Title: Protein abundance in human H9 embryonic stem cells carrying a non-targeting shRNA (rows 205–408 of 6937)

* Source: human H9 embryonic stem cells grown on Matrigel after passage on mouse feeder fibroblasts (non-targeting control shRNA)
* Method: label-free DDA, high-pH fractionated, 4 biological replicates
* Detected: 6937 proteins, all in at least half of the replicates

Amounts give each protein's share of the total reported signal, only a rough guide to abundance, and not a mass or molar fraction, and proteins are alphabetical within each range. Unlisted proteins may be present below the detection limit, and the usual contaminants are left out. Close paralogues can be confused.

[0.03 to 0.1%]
AARS1; ABCF1; ACACA; ACIN1; ACSL4; AIFM1; ALDH7A1; ANXA5; Ap2b1; APEX1; API5; ARID3B; Arpc4; ATP1A1; ATP1B3; ATP5F1C; ATP5PD; CALD1; Calm3/Calm2/Calm1; CAP1; CAPRIN1; CBS; CBX3; CCT8; CDC37; CDC5L; CDK1; CEBPZ; CLDN6.
CLPX; CNDP2; COPA; COPB1; COX4I1; CRABP1; CS; CSDE1; CTNNB1; CYB5A; DBN1; DDB1; DDX27; DDX3X/DDX3Y; DEK; DNMT1; DNMT3B; DSG2; EEF1D; EIF3C/EIF3CL; Eif3e; EIF4B; EIF4G1; EIF4G2; EIF4H; EPB41L2; EPRS1; ERH; ERP29.
Etf1; EZR; FADS2; FBL; FKBP3; FKBP4; FSCN1; G3BP1; G3BP2; GARS1; GART; GCN1; GMPS; GOT2; GPC4; GTPBP4; HADHA; HEATR1; HMGCS1; HMGN1; HNRNPA0; HNRNPF; HNRNPUL1; HSD17B10; HSD17B12; HSD17B4; HSP90B1; HSPA4; HUWE1.
IGF2BP2; IMMT; IPO4; JUP; KHSRP; KRT8; LARS1; LMNB1; LMNB2; LRRC47; LTA4H; MACF1; MARS1; MATR3; MTREX; NAA15; Naca; NAP1L4; NES; NLN; NME1; NOLC1; NOP56; NPM1; NUDC; NUP133; NUP214; Nutf2; PCBP1.
PCNA; PDCD11; PELP1; PES1; PGAM1; PGD; PGK1; PLS3; PNN; Prmt1; PSMA1; Psma5; Psmc1; PSMC2; PSMC3; Psmc5; PSMD13; Psmd14; PSMD3; PSPC1; PTBP1; PTMA; PUF60; QARS1; RALY; RARS1; RBM14; RBM25; RPL13.
Rpl15; Rpl19; Rpl23a; RPL27A; RPL29; Rpl30; Rpl34; RPL36; RPL7; RPN1; RPN2; RPS10/RPS10P5; RPS21; Rps24; Rps27; RUVBL1; SAFB; SALL4; SF3A3; SHMT2; SLC1A5; Slc25a5; SMARCA4; SMARCC1; SMC2; SND1; Snrpd2; SPTAN1; SPTBN1.
SRP14; SRRM2; SRRT; Srsf3; SRSF7; SRSF9; SSB; SSBP1; SSRP1; STOML2; STRAP; SYNE2; TCERG1; TFRC; TIMM44; TJP1; TMPO; TOMM70; TOP1; TPR; TRAP1; TXNDC5; U2af2; U2SURP; UBE2L3/UBE2L5; Ube2n; UCHL1; VARS1; YARS1.
YLPM1.